**oprF Outer membrane porin F, Pseudomonas aeruginosa**

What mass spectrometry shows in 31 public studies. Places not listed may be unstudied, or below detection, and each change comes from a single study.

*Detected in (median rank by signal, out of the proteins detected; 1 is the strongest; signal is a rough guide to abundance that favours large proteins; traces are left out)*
- cultured cells | #3 of 2300 (20 studies, middle half 2 to 8)
- intracellular in epithelial cells (Pseudomonas aeruginosa with Homo sapiens) | #7 of 4200 (1 study)
- pellicle biofilm | #28 of 1800 (1 study)
- cultured cells (Pseudomonas aeruginosa with Achromobacter xylosoxidans) | #20 of 840 (1 study)
- cultured cells (Pseudomonas aeruginosa with Pseudomonas phage WCHPA-P1) | #130 of 3400 (1 study)
- cultured cells (Pseudomonas aeruginosa with Pseudomonas phage phiKZ) | #130 of 3000 (2 studies, 3 to 260)

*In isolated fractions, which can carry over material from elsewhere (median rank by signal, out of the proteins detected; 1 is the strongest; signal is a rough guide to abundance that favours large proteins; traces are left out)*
- cultured cells, outer membrane | #1 of 490 (1 study)
- cultured cells, extracellular vesicles | #22 of 1500 (2 studies, 5 to 39)
- cultured cells, culture medium | #24 of 400 (4 studies, 2 to 43)
- cultured cells, polyphosphate granule-enriched pellet | #39 of 720 (1 study)
- cultured cells, membranes | #86 of 2000 (2 studies, 1 to 170)
- cultured cells, culture medium (Pseudomonas aeruginosa with Achromobacter xylosoxidans) | #76 of 300 (1 study)
- cultured cells, cell surface | #220 of 930 (1 study)
- cultured cells, soluble fraction | #620 of 2200 (1 study)

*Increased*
- carbenicillin (4 h) vs untreated 4 h control [Pseudomonas aeruginosa clinical isolate LESB58 grown in cation-adjusted Mueller-Hinton broth]: 2-fold (n=4)

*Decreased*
- transition to carbon starvation (immediately after switch) vs 48 h nitrogen starvation [Pseudomonas aeruginosa UCBPP-PA14 cells in MOPS minimal medium]: 3.1-fold (n=4)
- 24 h carbon starvation (after nitrogen starvation) vs 48 h nitrogen starvation [Pseudomonas aeruginosa UCBPP-PA14 cells in MOPS minimal medium]: 2.9-fold (n=4)
- nutrient-replete growth vs 48 h nitrogen starvation [Pseudomonas aeruginosa UCBPP-PA14 cells in MOPS minimal medium]: 11-fold (n=4)

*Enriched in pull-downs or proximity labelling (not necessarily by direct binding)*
- heme probe IW02 vs DMSO [probe-labelled, biotin-enriched proteins from Pseudomonas aeruginosa PAO1 cells]: 17-fold (n=4)